# XP_013833856.2 serpin A3-5, Sus scrofa

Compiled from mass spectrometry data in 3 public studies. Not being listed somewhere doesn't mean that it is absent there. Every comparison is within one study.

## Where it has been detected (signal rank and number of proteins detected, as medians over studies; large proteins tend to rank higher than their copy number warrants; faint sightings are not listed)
mandibular alveolar bone | #200 of 400 (1 study)
maxillary alveolar bone | #240 of 430 (1 study)
skeletal muscle | #510 of 1800 (2 studies, 400 to 620)
skeletal muscle (thigh) | #510 of 1700 (1 study)
skeletal muscle (upper arm) | #540 of 1600 (1 study)
heart | #740 of 1700 (1 study)

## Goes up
skeletal muscle of domestic pigs; DMD exon 52 deletion vs wild type, older than 6 months: 4.4x (n=2)